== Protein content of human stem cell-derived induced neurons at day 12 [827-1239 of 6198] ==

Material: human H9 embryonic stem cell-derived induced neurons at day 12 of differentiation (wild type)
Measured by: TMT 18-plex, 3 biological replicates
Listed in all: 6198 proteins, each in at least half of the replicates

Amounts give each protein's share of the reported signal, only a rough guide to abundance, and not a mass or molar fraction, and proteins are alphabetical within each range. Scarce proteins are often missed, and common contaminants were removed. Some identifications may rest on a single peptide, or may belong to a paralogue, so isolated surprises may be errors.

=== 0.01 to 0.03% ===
ABCF2; ABHD10; ABHD11; ACBD6; ACTL6A; ACTL6B; ADH5; ADRM1; AGAP3; AGFG1; AGPAT4; AHCTF1; AHNAK; AK3.
AKAP17A; AKAP9; AKR7A2; ALDH18A1; ALDH2; ALDH4A1; ALDH6A1; AP1G1; AP3B2; APP; APPL2; APTX; ARF3; ARHGAP12.
ARHGAP42; ARID3A; ARMT1; ARPC1A; ARPC3; ASAP1; ASCC3; ASH2L; ASNS; ATAD2B; ATP13A1; ATXN3; BAG3; BCL7A.
BICD1; BIN1; BOD1L1; BRD4; C17orf75; C18orf32; CAMSAP1; CAPRIN1; CASK; CBL; CCDC88A; CCNY; CCZ1; CDC42BPA.
CDC42BPB; CDK11B; CECR2; CELF1; CFL2; CHD3; CHD7; CHMP3; CIRBP; CMPK1; CNDP2; CNOT1; CNOT9; CNP.
COLGALT1; COPG1; COPS7A; CORO1B; CORO7; CPE; CPLX1; CPSF1; CSE1L; CSTF2; CSTF2T; CTBP2; CTNNA2; CTR9.
CUL1; CUL5; DCAF7; DCPS; DCTN4; DDA1; DDX1; DDX20; DHFR; DHX29; DHX36; DHX8; DIAPH1; DMXL2.
DNAJC10; DNAJC8; DNM1; DNM1L; DNM2; DNM3; DOCK6; DPYSL5; DRG1; DYNLL2; ECH1; ECPAS; EDC4; EED.
EHBP1; EIF1AX; EIF2B1; EIF3CL; EIF3D; EIF3G; EIF3H; EIF3I; EIF4A1; EIF4A2; EIF4G1; ELAVL1; ELAVL2; ELAVL4.
ELMO1; EMD; ENO2; ENO3; EPS15; ERLIN1; ERP44; ESYT1; EXOC1; EXOC4; EXOC6B; FABP3; FAM169A; FAM171A1.
FARSB; FGD4; FUBP1; FXR1; FYN; GAMT; GATD3; GBF1; GDAP1; GDAP1L1; GIT2; GLOD4; GMEB1; GMIP.
GPATCH8; GPC4; GRIPAP1; GRK2; GSTA4; GTPBP1; H2BC14; H3-3A; HADHB; HDAC6; HDGFL2; HECW2; HMBS; HMGB1.
HMGB2; HMGCR; HMGCS1; HSPA4L; IARS1; IDH3B; IGF2BP2; IGF2R; IGFBPL1; IK; ILKAP; IMPDH2; IPO5; IQGAP1.
ITGB1; IWS1; JMJD1C; JPT2; KIDINS220; KIF1A; KIF2A; KPNA4; KYAT3; LAMA5; LASP1; LCLAT1; LDB3; LNPK.
LONP1; LRCH2; LRRC40; LSM2; LTA4H; MADD; MANF; MAP4K4; MAT2A; MATR3; MCM3; MCM4; MED17; MINPP1.
MOGS; MRPL12; MRPS26; MSI1; MTCL2; MTCL3; MTOR; MVK; MYBBP1A; MYEF2; MYL6; NDUFS2; NDUFS6; NDUFV2.
NEDD8; NELFB; NHLRC2; NIPBL; NOL6; NOP58; NOVA1; NOVA2; NPR2; NSD3; NSUN2; NUDCD1; NUDT15; NUDT5.
NUP205; NUP93; NXF1; OAT; OPA1; OSTF1; PABPC4; PACSIN2; PALM; PAPSS1; PARK7; PCBP3; PCCA; PDCD11.
PDCD6IP; PDCL; PDHA1; PDIA6; PFN1; PGM2; PGM2L1; PHIP; PLCB4; PLCG1; PLEKHA5; PLRG1; PLXNA3; PLXNB2.
PMPCA; PMPCB; POLR1A; POLR2H; PPA2; PPIL1; PPP5C; PPP6R1; PPT2; PRAF2; PRDX3; PRKG1; PRRC2A; PRRC2C.
PSAT1; PSMA2; PSMB2; PSMD13; PSMD4; PSMD8; PSME3; PSME4; RAB11B; RAB14; RAB3GAP1; RAB3GAP2; RAB7A; RABGAP1.
RANBP1; RAPH1; RARS2; RB1; RBBP6; RBBP7; RBM17; RCC2; RMDN1; RNF214; RNH1; RO60; RPL10; RPL11.
RPL13; RPL17; RPL18; RPL28; RPS10-NUDT3; RPS11; RPS13; RTN3; RUVBL1; SAE1; SAR1A; SARS; SCPEP1; SCYL2.
SDHA; SEC16A; SEMA6D; SEPTIN11; SERPINH1; SESTD1; SETD1A; SETD3; SETD7; SH3GLB2; SKIC3; SLC12A2; SLC25A11; SLC4A7.
SMARCA1; SMARCA5; SMARCAD1; SMARCE1; SMG9; SNCB; SNCG; SNRPD2; SNX2; SNX30; SNX9; SPAG9; SPEN; SPG7.
SRP9; SRSF4; ST13; STAMBP; STAU2; STOML2; SUN1; SYN1; SYNJ1; SYT1; TAOK1; TBC1D15; TBCB; TBCD.
TFRC; THOC2; THOP1; TIMM50; TLN2; TMED4; TMEM70; TNPO1; TNPO3; TOMM70; TPI1; TPM2; TRIM36; TRIP11.
TRRAP; TSFM; TTC28; TUBB2B; TUBB4B; TUBGCP2; U2SURP; UBA5; UBE2D3; UBFD1; UBTD2; UFL1; USP10; USP5.
USP9X; VAC14; VAMP1; VCPIP1; VDAC3; VGF; VPS39; WASHC2C; WASHC5; WBP11; WDR3; WDR44; XPO7; XRN2.
YTHDF3; YWHAE; ZC3H14; ZMYND8; ZNF318; ZNF326; ZNF462.